# Glycine max PGMPM10 51 kDa seed maturation protein

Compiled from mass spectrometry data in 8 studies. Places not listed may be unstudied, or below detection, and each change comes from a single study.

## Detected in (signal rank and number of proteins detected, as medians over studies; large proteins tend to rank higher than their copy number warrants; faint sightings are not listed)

* radicle: rank 38 of 3100 (1 study)
* alternative protein food: rank 56 of 4300 (1 study)
* tempeh (microbial community with Glycine max): rank 39 of 1100 (1 study)
* seed: rank 120 of 1800 (2 studies, 67 to 180)
* tofu: rank 110 of 1300 (1 study)
* soy milk: rank 41 of 160 (1 study)
* root: rank 500 of 5500 (1 study)

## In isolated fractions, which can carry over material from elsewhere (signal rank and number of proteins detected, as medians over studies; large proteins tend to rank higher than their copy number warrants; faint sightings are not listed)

* seed, protein isolate: rank 45 of 220 (1 study)

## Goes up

* 50 mM CaCl2 vs water, in radicles of germinating soybean seeds: 1.5x (n=3)
* flooding (2 days) vs non-flooded, in wild type, in roots including hypocotyl of 4-day-old soybean seedlings, cultivar Enrei: 1.8x (n=3)
* flooding (2 days) vs non-flooded, in mutant line, in roots including hypocotyl of 4-day-old soybean seedlings, flooding-tolerant mutant line: 1.8x (n=3)